**Jakmip3 Janus kinase and microtubule interacting protein 3, Rattus norvegicus**

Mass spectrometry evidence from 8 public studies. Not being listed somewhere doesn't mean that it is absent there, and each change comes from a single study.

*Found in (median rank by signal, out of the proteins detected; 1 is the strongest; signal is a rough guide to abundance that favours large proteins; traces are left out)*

* spinal cord	no. 2500 of 6900 (2 studies, 2500 to 2600)
* frontal cortex	no. 2800 of 6700 (1 study)
* hippocampus	no. 3200 of 8000 (3 studies, 2900 to 5200)
* trigeminal ganglion	no. 3000 of 4800 (1 study)
* neurointermediate lobe of pituitary	no. 4600 of 7000 (1 study)